Protein composition of Pseudoalteromonas sp. 13-15 cells shortly after infection with podophage PSA-HP1 [1-266 of 1598]

Pseudoalteromonas sp. 13-15 was infected at a multiplicity of about five with PSA-HP1, a lytic podovirus related to phage T7 that carries its own DNA polymerase and host-takeover genes. After 15 minutes of adsorption the culture was diluted, which defines time zero. The latent period before lysis is about 60 minutes.

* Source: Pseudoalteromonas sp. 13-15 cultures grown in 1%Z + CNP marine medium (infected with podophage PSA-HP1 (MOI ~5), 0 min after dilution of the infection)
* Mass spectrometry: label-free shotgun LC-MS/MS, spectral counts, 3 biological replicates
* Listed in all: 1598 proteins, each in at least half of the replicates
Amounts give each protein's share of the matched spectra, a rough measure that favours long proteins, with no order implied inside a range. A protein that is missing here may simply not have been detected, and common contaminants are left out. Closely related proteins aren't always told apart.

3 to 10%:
ATS72_06200 (TonB-dependent receptor).

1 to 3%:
ATS72_02605 (hypothetical protein); ATS72_09435 (pyruvate dehydrogenase (acetyl-transferring), homodimeric type); ATS72_10130 (DNA-directed RNA polymerase subunit beta'); ATS72_10135 (DNA-directed RNA polymerase subunit beta); ATS72_10830 (TonB-dependent siderophore receptor); ATS72_18685 (TonB-dependent receptor).

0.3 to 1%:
ATS72_00175 (flagellin); ATS72_00965 (polyribonucleotide nucleotidyltransferase); ATS72_02205 (flagellar motor protein MotA); ATS72_03270 (NAD-glutamate dehydrogenase); ATS72_03380 (2-oxoglutarate dehydrogenase E1 component); ATS72_03385 (dihydrolipoamide succinyltransferase); ATS72_04135 (30S ribosomal protein S1); ATS72_04155 (DNA gyrase subunit A); ATS72_04495 (TonB-dependent receptor); ATS72_05325 (ribonuclease E); ATS72_05370 (ligand-gated channel protein); ATS72_06615 (peptidylprolyl isomerase); ATS72_06625 (endopeptidase La); ATS72_06640 (trigger factor); ATS72_06800 (ATP-dependent metalloprotease); ATS72_06950 (TonB-dependent receptor); ATS72_07225 (TonB-dependent receptor); ATS72_07235 (dipeptidyl carboxypeptidase II); ATS72_08710 (oxaloacetate decarboxylase subunit alpha); ATS72_09150 (hypothetical protein); ATS72_09295 (methyl-accepting chemotaxis protein); ATS72_09425 (dihydrolipoyl dehydrogenase); ATS72_09430 (pyruvate dehydrogenase complex dihydrolipoyllysine-residue acetyltransferase); ATS72_10010 (protease modulator HflC); ATS72_10015 (protease modulator HflK); ATS72_10085 (molecular chaperone GroEL); ATS72_10110 (translation elongation factor Tu); ATS72_10140 (50S ribosomal protein L7/L12); ATS72_10415 (hypothetical protein).
ATS72_10630 (50S ribosomal protein L2); ATS72_11075 (oligopeptidase B); ATS72_11080 (peptidase S8); ATS72_11255 (alkaline phosphatase); ATS72_11395 (ATP synthase subunit beta); ATS72_11405 (ATP synthase subunit alpha); ATS72_11890 (elongation factor G); ATS72_12100 (peptidylprolyl isomerase); ATS72_12290 (chemotaxis protein); ATS72_12650 (DNA-directed RNA polymerase subunit alpha); ATS72_13080 (preprotein translocase subunit SecA); ATS72_13135 (methyl-accepting chemotaxis protein); ATS72_13215 (secretin); ATS72_13590 (tyrosine-protein kinase); ATS72_14370 (ligand-gated channel protein); ATS72_15280 (TonB-dependent siderophore receptor); ATS72_16250 (TonB-dependent receptor); ATS72_16305 (energy transducer TonB); ATS72_16330 (hypothetical protein); ATS72_16335 (TonB-dependent receptor); ATS72_18085 (ligand-gated channel protein); ATS72_18180 (paraslipin); ATS72_18480 (TonB-dependent receptor); ATS72_18745 (molecular chaperone DnaK).

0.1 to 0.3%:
ATS72_00180 (flagellin); ATS72_00185 (flagellin); ATS72_00630 (50S ribosomal protein L19); ATS72_00645 (diguanylate phosphodiesterase); ATS72_00785 (acetyl-CoA C-acyltransferase FadI); ATS72_00790 (multifunctional fatty acid oxidation complex subunit alpha); ATS72_00895 (ATP-dependent RNA helicase); ATS72_00945 (translation initiation factor IF-2); ATS72_01235 (ribose-phosphate pyrophosphokinase); ATS72_01470 (peptidase M16); ATS72_01825 (GGDEF domain-containing protein); ATS72_02000 (glucose-6-phosphate dehydrogenase); ATS72_02150 (amidohydrolase); ATS72_02200 (DUF3450 domain-containing protein); ATS72_02225 (hypothetical protein); ATS72_02295 (molecular chaperone HtpG); ATS72_02455 (carbamoyl phosphate synthase large subunit); ATS72_02550 (hypothetical protein); ATS72_02560 (chain-length determining protein); ATS72_02945 (amidohydrolase); ATS72_02950 (amidohydrolase); ATS72_02955 (isocitrate dehydrogenase, NADP-dependent); ATS72_03000 (alanine dehydrogenase); ATS72_03250 (hypothetical protein); ATS72_03370 (succinate dehydrogenase flavoprotein subunit); ATS72_03375 (succinate dehydrogenase iron-sulfur subunit); ATS72_03400 (hypothetical protein); ATS72_03475 (peptidase M28); ATS72_03755 (S9 family peptidase).
ATS72_04240 (signal peptide peptidase SppA); ATS72_04255 (pyruvate kinase); ATS72_04290 (50S ribosomal protein L20); ATS72_04310 (hypothetical protein); ATS72_04450 (peptidase M13); ATS72_04475 (phosphogluconate dehydratase); ATS72_04505 (glucan 1,4-alpha-glucosidase); ATS72_04530 (TonB-dependent receptor); ATS72_04550 (DNA topoisomerase I); ATS72_04555 (hypothetical protein); ATS72_05005 (S9 family peptidase); ATS72_05465 (cytochrome C oxidase Cbb3); ATS72_05550 (TonB-dependent receptor); ATS72_05635 (peptidoglycan-associated lipoprotein); ATS72_05775 (integration host factor subunit alpha); ATS72_05900 (acyl-CoA dehydrogenase); ATS72_06030 (acyl-CoA dehydrogenase); ATS72_06350 (TonB-dependent siderophore receptor); ATS72_06405 (acetyl-CoA carboxylase carboxyltransferase subunit alpha); ATS72_06475 (outer membrane protein assembly factor BamA); ATS72_06515 (30S ribosomal protein S2); ATS72_06710 (amidophosphoribosyltransferase); ATS72_06755 (ligand-gated channel); ATS72_06760 (hypothetical protein); ATS72_06770 (chemotaxis protein); ATS72_06910 (chemotaxis protein); ATS72_07245 (glycerophosphodiester phosphodiesterase); ATS72_07535 (NADH:ubiquinone reductase (Na(+)-transporting) subunit F); ATS72_07550 (NADH:ubiquinone reductase (Na(+)-transporting) subunit C).
ATS72_07560 (NADH:ubiquinone reductase (Na(+)-transporting) subunit A); ATS72_07675 (hypothetical protein); ATS72_07695 (bifunctional proline dehydrogenase/L-glutamate gamma-semialdehyde dehydrogenase); ATS72_07740 (multidrug transporter AcrB); ATS72_07750 (ligand-gated channel protein); ATS72_08035 (phosphoribosylformylglycinamidine synthase); ATS72_08210 (Zn-dependent hydrolase); ATS72_08630 (hybrid sensor histidine kinase/response regulator); ATS72_08945 (porin); ATS72_09000 (ribosomal protein S6 modification protein); ATS72_09060 (outer membrane channel protein TolC); ATS72_09390 (malate dehydrogenase); ATS72_09615 (RNA polymerase sigma factor RpoD); ATS72_09760 (protein-export membrane protein SecD); ATS72_09765 (preprotein translocase subunit YajC); ATS72_09800 (TIGR00153 family protein); ATS72_09805 (phosphate transport system regulator PhoU); ATS72_09810 (phosphate ABC transporter ATP-binding protein); ATS72_09815 (phosphate ABC transporter, permease protein PstA); ATS72_09820 (phosphate ABC transporter permease); ATS72_09830 (RNA degradosome polyphosphate kinase); ATS72_10050 (acetyl-CoA carboxylase biotin carboxylase subunit); ATS72_10095 (hypothetical protein); ATS72_10120 (30S ribosomal protein S7); ATS72_10145 (50S ribosomal protein L10); ATS72_10150 (50S ribosomal protein L1); ATS72_10155 (50S ribosomal protein L11); ATS72_10380 (TonB-dependent receptor); ATS72_10410 (aconitate hydratase B).
ATS72_10495 (GTP-binding protein TypA); ATS72_10500 (glutamine synthetase); ATS72_10615 (30S ribosomal protein S3); ATS72_10640 (50S ribosomal protein L4); ATS72_10645 (50S ribosomal protein L3); ATS72_10650 (30S ribosomal protein S10); ATS72_10810 (transcription termination factor Rho); ATS72_10855 (methyl-accepting chemotaxis protein); ATS72_10885 (uroporphyrinogen-III synthase); ATS72_11005 (penicillin acylase family protein); ATS72_11095 (acriflavin resistance protein); ATS72_11260 (alkaline phosphatase); ATS72_11340 (glutamine--fructose-6-phosphate transaminase (isomerizing)); ATS72_11370 (alkaline phosphatase); ATS72_11400 (F0F1 ATP synthase subunit gamma); ATS72_11415 (F0F1 ATP synthase subunit B); ATS72_11470 (membrane protein insertase YidC); ATS72_11505 (DNA gyrase subunit B); ATS72_11680 (hypothetical protein); ATS72_11700 (phage shock protein A); ATS72_11905 (DNA degradation protein EddB); ATS72_12355 (RNA-binding transcriptional accessory protein); ATS72_12400 (methyl-accepting chemotaxis protein); ATS72_12515 (hypothetical protein); ATS72_12570 (membrane assembly protein AsmA); ATS72_12585 (50S ribosomal protein L5); ATS72_12600 (50S ribosomal protein L6); ATS72_12605 (50S ribosomal protein L18); ATS72_12610 (30S ribosomal protein S5).
ATS72_12635 (30S ribosomal protein S13); ATS72_12645 (30S ribosomal protein S4); ATS72_12655 (50S ribosomal protein L17); ATS72_12700 (type II secretion system protein GspD); ATS72_12810 (RNA-binding protein); ATS72_13065 (peptidase M13); ATS72_13315 (sulfatase modifying factor 1); ATS72_13470 (mechanosensitive ion channel protein); ATS72_13480 (polysaccharide biosynthesis protein); ATS72_13580 (polysaccharide biosynthesis protein); ATS72_13600 (acetylneuraminic acid synthetase); ATS72_13800 (TonB-dependent receptor); ATS72_14085 (cytochrome c1); ATS72_14400 (hypothetical protein); ATS72_14730 (cation acetate symporter); ATS72_15035 (peptidase M16); ATS72_15275 (DNA recombination/repair protein RecA); ATS72_15285 (porin); ATS72_15865 (glycogen phosphorylase); ATS72_15895 (MFS transporter); ATS72_15900 (efflux transporter periplasmic adaptor subunit); ATS72_16285 (chemotaxis protein); ATS72_16300 (DUF3450 domain-containing protein); ATS72_16810 (aminopeptidase); ATS72_16835 (isocitrate lyase); ATS72_17110 (ferrochelatase); ATS72_17190 (TonB-dependent receptor); ATS72_17655 (methyl-accepting chemotaxis protein); ATS72_17885 (TonB-dependent receptor).
ATS72_18000 (S9 family peptidase); ATS72_18195 (GGDEF domain-containing protein); ATS72_18205 (chemotaxis protein); ATS72_18600 (MexE family multidrug efflux RND transporter periplasmic adaptor subunit); ATS72_18605 (multidrug efflux RND transporter permease subunit); ATS72_18720 (peptidase M16); ATS72_18750 (molecular chaperone DnaJ); gi|113574 (Contaminant_ALBU_BOVIN SERUM ALBUMIN PRECURSOR. (sp); HP1_6frm_15934:20769_fwd; HP1_6frm_34930:36198_rev; HP1_6frm_36887:38110_rev; HP1_6frm_43073:43582_rev; HP1_6frm_9977:10936_fwd.

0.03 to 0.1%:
ATS72_00540 (pilin biogenesis protein); ATS72_00580 (ATP-dependent chaperone ClpB); ATS72_00940 (transcription termination/antitermination protein NusA); ATS72_01785 (cytochrome-c peroxidase); ATS72_02275 (nucleoid-associated protein, YbaB/EbfC family); ATS72_02490 (acriflavin resistance protein); ATS72_03265 (RND transporter); ATS72_03390 (succinate--CoA ligase subunit beta); ATS72_03440 (phosphoglucomutase, alpha-D-glucose phosphate-specific); ATS72_03450 (3-methyl-2-oxobutanoate dehydrogenase); ATS72_03490 (sodium ABC transporter permease); ATS72_04300 (translation initiation factor IF-3); ATS72_06510 (translation elongation factor Ts); ATS72_06905 (ketol-acid reductoisomerase); ATS72_07040 (c-type cytochrome biogenesis protein CcmI); ATS72_07135 (cellulose synthase); ATS72_07350 (hypothetical protein); ATS72_07500 (energy-dependent translational throttle protein EttA); ATS72_07635 (chemotaxis protein); ATS72_07755 (YajQ family cyclic di-GMP-binding protein); ATS72_08100 (flagellar motor protein PomA); ATS72_08275 (histidine kinase); ATS72_08285 (sigma-54-dependent Fis family transcriptional regulator); ATS72_08530 (50S ribosomal protein L9); ATS72_08545 (30S ribosomal protein S6).
ATS72_08660 (DNA-binding response regulator); ATS72_09010 (zinc transporter ZntB); ATS72_09380 (50S ribosomal protein L21); ATS72_10575 (sulfite reductase); ATS72_10620 (50S ribosomal protein L22); ATS72_11540 (multifunctional fatty acid oxidation complex subunit alpha); ATS72_12575 (50S ribosomal protein L14); ATS72_12580 (50S ribosomal protein L24); ATS72_12620 (50S ribosomal protein L15); ATS72_13030 (cytochrome c4); ATS72_13190 (penicillin-sensitive transpeptidase); ATS72_13200 (pilus assembly protein PilN); ATS72_13395 (cysteine desulfurase); ATS72_13920 (hypothetical protein); ATS72_14070 (30S ribosomal protein S9); ATS72_14080 (cytochrome b); ATS72_14605 (chemotaxis protein); ATS72_15310 (hypothetical protein); ATS72_17020 (hypothetical protein); ATS72_17415 (hypothetical protein); ATS72_17930 (TonB-dependent receptor); ATS72_18705 (bifunctional UDP-sugar hydrolase/5'-nucleotidase); HP1_6frm_38083:39351_rev.

At this early point the host proteome is still dominated by outer-membrane TonB-dependent receptors, RNA polymerase subunits and central metabolic enzymes such as pyruvate dehydrogenase. Spectral counts favour long proteins, and no phage protein ranks among the most abundant.